**Washc5, WASH complex subunit 5 in Mus musculus**

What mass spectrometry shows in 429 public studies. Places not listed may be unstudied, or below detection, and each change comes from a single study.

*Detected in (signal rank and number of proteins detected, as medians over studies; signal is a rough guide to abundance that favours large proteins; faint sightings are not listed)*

- B16 cells [no. 430 of 5600 (1 study)]
- cortical astrocytes [no. 550 of 6500 (1 study)]
- ML-1 cells [no. 670 of 7000 (1 study)]
- N9 microglia [no. 650 of 6300 (1 study)]
- NSC-34 cells [no. 660 of 6300 (1 study)]
- preosteoclasts [no. 690 of 5600 (1 study)]
- B16-F10 cells [no. 810 of 7400 (1 study)]
- liver sinusoidal endothelial cells [no. 950 of 6500 (1 study)]
- cancer-associated fibroblasts [no. 870 of 5500 (1 study)]
- activated CD4+ T cells [no. 830 of 4600 (2 studies, 760 to 900)]
- B cells [no. 1000 of 6800 (2 studies, 490 to 1600)]
- liver endothelial cells [no. 810 of 4100 (1 study)]
- dorsal root ganglion macrophages [no. 590 of 1900 (1 study)]
- immortalized macrophages [no. 980 of 4900 (1 study)]
- alveolar macrophages [no. 880 of 4000 (1 study)]
- embryo head [no. 1200 of 7400 (1 study)]
- large intestine [no. 1300 of 7300 (1 study)]
- spinal cord stem cell cultures [no. 1100 of 4900 (1 study)]
- spinal cord macrophages [no. 1500 of 8400 (1 study)]
- LLC cells [no. 1200 of 5500 (1 study)]
- gonadal adipose tissue [no. 1400 of 6400 (1 study)]
- C2C12 cells [no. 1300 of 6100 (2 studies, 1300 to 1400)]
- CLU177 cells [no. 1100 of 4100 (1 study)]
- lung fibroblasts [no. 1500 of 7100 (1 study)]
- E0771 cells [no. 1400 of 6000 (1 study)]
- glomeruli [no. 1800 of 9700 (1 study)]
- forebrain [no. 1600 of 7600 (1 study)]
- MH22a cells [no. 1500 of 6300 (1 study)]
- bone marrow [no. 1700 of 7600 (2 studies, 860 to 2500)]
- activated B cells [no. 1700 of 7800 (2 studies, 1200 to 2200)]
- bone marrow-derived macrophages [no. 1400 of 5100 (11 studies, middle half 1100 to 1900)]
- corpus callosum [no. 1400 of 5100 (2 studies, 780 to 2100)]
- pericytes [no. 1400 of 5000 (1 study)]
- fibroblasts [no. 1600 of 6400 (2 studies, 1200 to 2100)]
- thalamus [no. 2000 of 8800 (1 study)]
- NIH-3T3 cells [no. 1500 of 5300 (6 studies, 680 to 2700)]
- spleen B cells [no. 1600 of 5900 (2 studies, 1500 to 1700)]
- primary neurons [no. 2100 of 9200 (1 study)]
- podocytes [no. 1600 of 5500 (2 studies, 1500 to 1700)]
- iKras PDAC cells [no. 1600 of 5100 (1 study)]
- KPK cells [no. 1400 of 3700 (1 study)]
- midbrain [no. 1700 of 5100 (1 study)]
- spinal cord neural stem cells [no. 1700 of 5400 (1 study)]
- naive CD4+ T cells [no. 1500 of 4200 (2 studies, 1200 to 1800)]
- urine [no. 1100 of 2000 (1 study)]
- microglia [no. 1900 of 6100 (8 studies, middle half 1700 to 2700)]
- calvaria [no. 1600 of 4600 (1 study)]
- cultured microglia [no. 2000 of 7000 (1 study)]
- reticulocytes [no. 1200 of 2500 (1 study)]
- bEnd.3 cells [no. 1800 of 5300 (2 studies, 1200 to 2400)]
- gastruloids [no. 1800 of 5000 (1 study)]
- Neuro-2a cells [no. 2100 of 7200 (2 studies, 2000 to 2300)]
- mini-oocytes [no. 2000 of 6000 (1 study)]
- Hoxb8-derived macrophages [no. 1800 of 5100 (2 studies, 1800 to 1900)]
- skin fibroblasts [no. 1900 of 5400 (1 study)]
- spermatogonia [no. 2200 of 7300 (1 study)]
- LM3 cells [no. 2000 of 5800 (1 study)]
- blood myeloid cells [no. 2000 of 6000 (1 study)]
- peritoneal exudate cells [no. 1800 of 4700 (1 study)]
- peritoneal macrophages [no. 2200 of 6800 (1 study)]
- MutuDC cells [no. 2100 of 6400 (1 study)]
- embryonic fibroblasts [no. 2100 of 6400 (21 studies, middle half 1600 to 2700)]
- lymph node T cells [no. 2200 of 7000 (1 study)]
- lung tumor [no. 2000 of 5500 (1 study)]
- lung [no. 2200 of 6600 (11 studies, middle half 1300 to 3000)]
- peritoneal mast cells [no. 1800 of 4700 (1 study)]
- reprogrammed hepatocytes [no. 1700 of 3800 (1 study)]
- dorsal root ganglion [no. 2400 of 7900 (3 studies, 800 to 2800)]
- KP-1 cells [no. 1700 of 3600 (1 study)]
- lymph node fibroblastic reticular cells [no. 1400 of 2800 (1 study)]
- BV-2 cells [no. 2200 of 6200 (3 studies, 1500 to 2900)]
- glomerular endothelial cells [no. 1800 of 4000 (1 study)]
- hepatoma cells [no. 2600 of 8600 (1 study)]
- Th2 cells [no. 2400 of 7200 (2 studies, 2100 to 2600)]
- brain [no. 2200 of 5900 (30 studies, middle half 1900 to 2900)]
- bone marrow-derived macrophages (Mus musculus with Mycobacterium avium) [no. 1300 of 2100 (1 study)]
- lung adenocarcinoma cells [no. 2200 of 5500 (1 study)]
- cortical neurons (Mus musculus with West Nile virus) [no. 2000 of 4800 (1 study)]
- kidney glomerulus [no. 2700 of 8800 (1 study)]
- spleen [no. 2500 of 7500 (9 studies, middle half 2100 to 3300)]
- visceral adipose tissue [no. 2700 of 8700 (1 study)]
- lens [no. 1600 of 3100 (2 studies, 1300 to 2000)]
- RAW264.7 cells [no. 2100 of 5100 (4 studies, 230 to 3000)]
- bone marrow neutrophils [no. 1900 of 4200 (1 study)]
- hippocampal neurons [no. 2500 of 7300 (2 studies, 1800 to 3300)]
- cortical neurons [no. 2300 of 6000 (5 studies, 1500 to 4200)]
- subcutaneous adipose tissue [no. 2800 of 8700 (1 study)]
- marginal zone B cells [no. 2100 of 4900 (1 study)]
- splenic marginal zone B cells [no. 2100 of 4900 (1 study)]
- MIN6 cells [no. 2800 of 8300 (1 study)]
- calvarial osteoblasts [no. 2100 of 4800 (1 study)]
- dentate gyrus [no. 2100 of 4700 (1 study)]
- nucleus accumbens [no. 2200 of 5400 (1 study)]
- Hepa 1-6 cells [no. 2700 of 7800 (1 study)]
- gastric epithelial cells [no. 2000 of 4400 (1 study)]
- lung neutrophils [no. 1900 of 4000 (2 studies, 1700 to 2200)]
- hepatocytes [no. 2700 of 7700 (2 studies, 1600 to 3800)]
- macrophages [no. 2300 of 5500 (2 studies, 2200 to 2400)]
- ovary [no. 2600 of 6900 (2 studies, 380 to 4800)]
- small intestine [no. 2400 of 6000 (2 studies, 1100 to 3700)]
- Th17 cells [no. 2400 of 6000 (1 study)]
- cortico-hippocampal neurons [no. 1900 of 3800 (1 study)]
- AML cells [no. 2300 of 5600 (1 study)]
- pancreatic cancer cells [no. 2700 of 7100 (1 study)]
- spermatocytes [no. 2700 of 7000 (1 study)]
- T cells [no. 2500 of 6100 (3 studies, 1800 to 2700)]
- striatum [no. 2600 of 6500 (5 studies, 1300 to 4500)]
- bone marrow-derived dendritic cells (Mus musculus with Murine coronavirus) [no. 1600 of 2600 (1 study)]
- cerebral cortex [no. 2700 of 6800 (7 studies, 1400 to 3400)]
- lens fiber cells [no. 1600 of 2300 (1 study)]
- somites [no. 2800 of 7500 (1 study)]
- embryo [no. 2500 of 5700 (1 study)]
- bone marrow inflammatory monocytes [no. 2700 of 6700 (1 study)]
- colon epithelial cells [no. 2700 of 6800 (3 studies, 1400 to 3100)]
- heart left ventricle [no. 2300 of 5100 (2 studies, 1900 to 2800)]
- thoracic aorta [no. 2900 of 7900 (1 study)]
- NCU10K cells [no. 2000 of 3600 (1 study)]
- splenic red pulp macrophages [no. 2700 of 6400 (1 study)]
- kidney [no. 2500 of 5800 (18 studies, middle half 2400 to 2800)]
- tenocytes [no. 2600 of 6200 (1 study)]
- spleen T cells [no. 1900 of 3300 (1 study)]
- astrocytes [no. 2800 of 6800 (2 studies, 1900 to 3600)]
- anterior presomitic mesoderm [no. 2900 of 7500 (1 study)]
- IMG microglial cells [no. 3000 of 7700 (2 studies, 2800 to 3100)]
- MPC3 cells [no. 1700 of 2500 (1 study)]
- embryonic stem cells [no. 2500 of 5300 (19 studies, middle half 1800 to 3300)]
- cortical cultures (Mus musculus with Human alphaherpesvirus 1) [no. 2200 of 4100 (1 study)]
- bone marrow-derived dendritic cells [no. 1700 of 2600 (1 study)]
- bone marrow monocytes [no. 2200 of 4100 (1 study)]
- full-grown oocytes [no. 2100 of 3800 (2 studies, 1900 to 2300)]
- CD8+ T cells [no. 2900 of 6800 (10 studies, middle half 1900 to 3300)]
- sperm [no. 2300 of 4200 (1 study)]
- liver [no. 2600 of 5600 (53 studies, middle half 1800 to 3400)]
- pancreatic islets [no. 3000 of 7200 (4 studies, 2300 to 4100)]
- Ba/F3 cells [no. 2600 of 5300 (2 studies, 2300 to 2800)]
- cortical cultures [no. 2300 of 4200 (1 study)]
- BMA3.1A7 cells [no. 2600 of 5500 (1 study)]
- primary myoblasts [no. 2800 of 6000 (1 study)]
- hippocampus [no. 2600 of 5400 (22 studies, middle half 2100 to 2800)]
- liver-recruited macrophages [no. 2400 of 4600 (1 study)]
- immortalized bone marrow-derived macrophages [no. 2500 of 5100 (3 studies, 1700 to 3300)]
- brain endothelial cells [no. 2700 of 5500 (3 studies, 2300 to 2900)]
- cytotoxic T cells [no. 2900 of 6600 (5 studies, 2500 to 3400)]
- prefrontal cortex [no. 2800 of 6200 (3 studies, 1200 to 2900)]
- adipose tissue [no. 2900 of 6500 (1 study)]
- 3T3-L1 adipocytes [no. 2000 of 3000 (1 study)]
- CD4+ T cells [no. 3100 of 7100 (6 studies, 2400 to 4200)]
- diaphragm [no. 2900 of 6100 (1 study)]
- kidney medullary cells [no. 2400 of 4200 (1 study)]
- heart [no. 2700 of 5300 (6 studies, 280 to 4900)]
- hypothalamus [no. 2900 of 6300 (5 studies, 2100 to 3700)]
- head [no. 2800 of 5800 (1 study)]
- naive CD8+ T cells [no. 2500 of 4700 (2 studies, 2400 to 2700)]
- cortex [no. 2700 of 5400 (2 studies, 2600 to 2900)]
- posterior presomitic mesoderm [no. 3200 of 7400 (1 study)]
- gonadal white adipocytes [no. 3300 of 7600 (1 study)]
- retinal progenitor cells [no. 2600 of 4700 (1 study)]
- mIMCD-3 cells [no. 2700 of 5100 (2 studies, 2400 to 3000)]
- J774A.1 cells [no. 2900 of 5900 (1 study)]
- pancreas [no. 3300 of 7400 (2 studies, 3200 to 3400)]
- AML12 cells [no. 2500 of 4100 (3 studies, 1400 to 2600)]
- blood progenitor cells [no. 3500 of 8300 (1 study)]
- quadriceps muscle [no. 2500 of 4000 (1 study)]
- kidney tubules [no. 3100 of 6100 (2 studies, 2900 to 3200)]
- Pfa1 cells [no. 2500 of 4100 (1 study)]
- mesangial cells [no. 2300 of 3500 (1 study)]
- subcutaneous white adipose tissue [no. 3100 of 6100 (3 studies, 1200 to 3900)]
- neural stem cells [no. 3200 of 6500 (2 studies, 2300 to 4100)]
- distal colon [no. 3100 of 6000 (1 study)]
- colon [no. 3800 of 8800 (3 studies, 3300 to 4300)]
- blastocyst [no. 2900 of 5100 (2 studies, 2600 to 3100)]
- thymus [no. 3600 of 7900 (2 studies, 3100 to 4000)]
- ileum [no. 3100 of 6100 (1 study)]
- neocortex [no. 2900 of 5100 (1 study)]
- late 2-cell embryo [no. 2900 of 5200 (2 studies, 2700 to 3200)]
- neuroblastoma tumor [no. 3700 of 8200 (2 studies, 3000 to 4400)]
- stomach [no. 3600 of 7700 (3 studies, 1100 to 4500)]
- hippocampal CA pyramidal cell layer [no. 2500 of 3800 (1 study)]
- cerebellum [no. 3300 of 6300 (6 studies, 1200 to 4300)]
- retina [no. 3300 of 6100 (3 studies, 2000 to 4100)]
- proximal colon [no. 3200 of 5900 (1 study)]
- bone marrow pro/pre-B cells [no. 2700 of 4200 (1 study)]
- MII oocytes [no. 3100 of 5200 (2 studies, 3000 to 3100)]
- epididymal white adipose tissue [no. 3300 of 6200 (3 studies, 3100 to 4100)]
- dentate gyrus granule cell layer [no. 2600 of 3700 (1 study)]
- γδT17 cells [no. 3400 of 6100 (1 study)]
- cardiomyocytes [no. 3300 of 5800 (2 studies, 2600 to 3900)]
- late 1-cell embryo [no. 3100 of 5200 (2 studies, 3000 to 3300)]
- sciatic nerve [no. 3500 of 6700 (4 studies, 1400 to 3900)]
- brown adipose tissue [no. 3400 of 6100 (3 studies, 2400 to 4200)]
- nucleus pulposus [no. 2800 of 4300 (1 study)]
- Hoxb8-derived neutrophils [no. 2700 of 3900 (1 study)]
- glomerulus [no. 3200 of 5300 (2 studies, 2000 to 4400)]
- mast cells [no. 3600 of 6600 (1 study)]
- colon (Mus musculus with Citrobacter rodentium) [no. 3100 of 4700 (1 study)]
- pluripotent stem cells [no. 3800 of 7000 (1 study)]
- forebrain excitatory neurons [no. 3200 of 4700 (1 study)]
- paw skin [no. 3900 of 6900 (2 studies, 3400 to 4400)]
- small cell lung cancer cells [no. 3600 of 5700 (1 study)]
- intestinal organoids [no. 3500 of 5300 (2 studies, 3100 to 3800)]
- intestinal epithelial cells [no. 4100 of 7300 (1 study)]
- round spermatids [no. 4200 of 7000 (1 study)]
- muscle stem cells [no. 4100 of 6900 (1 study)]
- neural retina [no. 3700 of 5300 (1 study)]
- CGR8 cells [no. 4100 of 6000 (1 study)]
- intestine [no. 4800 of 8000 (1 study)]
- cardiac outflow tract [no. 4400 of 6200 (1 study)]
- testis [no. 5400 of 8400 (3 studies, 2200 to 6300)]

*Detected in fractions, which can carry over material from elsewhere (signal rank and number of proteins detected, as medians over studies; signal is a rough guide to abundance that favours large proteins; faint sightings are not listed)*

- bone marrow-derived macrophages, phagosomes [no. 370 of 2100 (1 study)]
- primary myoblasts, cytoplasm [no. 500 of 3800 (1 study)]
- bone marrow, cytoplasm [no. 700 of 7300 (1 study)]
- B16-F10 cells, protein aggregates [no. 310 of 1400 (1 study)]
- brain and spinal cord, myelin [no. 800 of 4400 (1 study)]
- MH-S cells, extracellular vesicles [no. 880 of 4300 (1 study)]
- C2C12 cells, cytoplasm [no. 1400 of 6900 (1 study)]
- cerebral cortex, synaptoneurosomes [no. 1500 of 8600 (1 study)]
- liver, cytoplasm [no. 1900 of 6600 (1 study)]
- hippocampus, cytosol [no. 2300 of 7800 (1 study)]

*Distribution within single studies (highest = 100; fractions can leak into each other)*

- glomerular endothelial cells 100, podocytes 91, mesangial cells 48
- cultured microglia 100, BV-2 cells 52, microglia 30
- heart 100, lung 10, kidney 10, brain 9, down to gonadal adipose tissue 6
- dorsal root ganglion 100, sciatic nerve 62, dorsal spinal cord 62, paw skin 43
- fractions of 4T1 cells: blebbisomes 100, large extracellular vesicles 89, 2800 g pellet 65, small extracellular vesicles 48, down to motile vesicles 43

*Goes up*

- membrane fraction of bone marrow cells from INR leukemic mice co-cultured with bone marrow endothelial cells; Compound 27 Elovl1 inhibitor (7 days) vs vehicle: 2-fold (n=3)
- cultured mouse cells with wild-type ZNG1; Beng50 vs untreated, wild-type cells: 1.6-fold (n=4)
- neutrophils differentiated from mouse Hoxb8 cells for 4 days vs mouse Hoxb8 cell-derived progenitors, before differentiation; day 4 neutrophils vs day 0 progenitors, control cells: 2.1-fold (n=3)
- immortalized mouse macrophages with CRISPR MARCKS knockout; LPS (24 h) vs untreated, in MARCKS knockout cells: 1.7-fold (n=3)
- mouse kidney medullary (KM) cells; ethanol vs untreated, in wild-type cells: 1.8-fold (n=3)
- cytoplasmic fraction of livers from 3-month-old C57BL/6 mice; hepatocyte-specific Atg7 knockout vs control: 1.7-fold
- oocyte-like cells (mini-oocytes) induced in culture from mouse embryonic stem cells vs fully grown oocytes collected from ovaries of mice; 8F mini-oocytes (day 21) vs in vivo fully grown oocytes: 1.5-fold (n=3)
- neural stem cells differentiated in culture from mouse E14 embryonic stem cells; Mettl9 knockout vs wild type: 1.6-fold (n=3)
- phagosomes isolated from RAW264.7 mouse macrophages; IFN-γ activation vs resting: quantified only in IFN-γ (n=3)
- sorted blood reticulocytes of mice; Ypel5 conditional knockout vs wild type: 1.4-fold (n=3)
- spleen of C57BL/6J mice; 4 weeks vs 1 week of age: 1.5-fold (n=10)

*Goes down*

- primary B cells from mouse lymph nodes; activated vs naive: 1.7-fold (n=3)
- CD19+ B cells sorted from lymph nodes of adult C57BL/6 mice; LPS and IL-4 (24 h) vs naive: 1.5-fold (n=3)
- B cells purified from lymph nodes of adult C57BL/6 mice; anti-CD40 (40 h) vs naive: 1.5-fold (n=3)
- B cells purified from lymph nodes of adult C57BL/6 mice; anti-CD40 + IL-4 (40 h) vs naive: 1.8-fold (n=3)
- B cells purified from lymph nodes of adult C57BL/6 mice; anti-IgM (40 h) vs naive: 2.3-fold (n=3)
- B cells purified from lymph nodes of adult C57BL/6 mice; anti-IgM + anti-CD40 (40 h) vs naive: 2.2-fold (n=3); this study has 2 more such comparisons
- EpCAM+ colonic epithelial cells sorted from distal colon of C57BL/6 mice; CRM12 C. rodentium-attached cells (6 dpi) vs uninfected: 1.3-fold (n=3)
- immortalized mouse embryonic fibroblasts; Clpp knockout plus Lonp1 knockdown vs control: 1.5-fold (n=3)
- immortalized mouse embryonic fibroblasts; Lonp1 siRNA knockdown vs non-targeting siRNA, both in Clpp knockout cells: 1.5-fold (n=3)
- matrix vesicles isolated from extracellular matrix of MC3T3-E1 mouse osteoblast cultures; day 21 vs day 7 of osteogenic differentiation: 1.9-fold (n=3)
- sorted male germ cells from mouse testis; early diplotene vs late pachytene spermatocytes: 1.9-fold (n=3)

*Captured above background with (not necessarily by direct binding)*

- pull-downs with biotinylated peptides from sciatic nerve axoplasm of mice; R3 peptide pull-down vs A3 control peptide pull-down: quantified only in R3 peptide (n=3)
- pull-downs with biotinylated peptides from sciatic nerve axoplasm of mice; R4 peptide pull-down vs N4 control peptide pull-down: quantified only in R4 peptide (n=3)

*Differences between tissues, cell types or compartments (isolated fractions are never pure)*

- extracellular vesicles from mouse 4T1 breast cancer cells; MoVes vs large EVs: 2.4-fold lower (n=3)
- Mus musculus; dorsal spinal cord vs dorsal root ganglia: 1.6-fold lower (n=6)
- Mus musculus; mesangial cells vs endothelial cells: 2.1-fold lower (n=5)
- mouse neural stem cells; nucleus vs whole cell input: 1.5-fold lower (n=4)
- mouse neural stem cells; nucleus vs cytosol: 1.8-fold lower (n=4)
- Mus musculus; pDC vs cDC1: 2-fold higher (n=4)

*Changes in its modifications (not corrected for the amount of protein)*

- Y664 phosphotyrosine (Q8C2E7): mouse NMuMG mammary epithelial cells stably expressing the indicated construct; Fgfr2 lacking exon 18 vs full-length Fgfr2: 2.4-fold higher (n=3)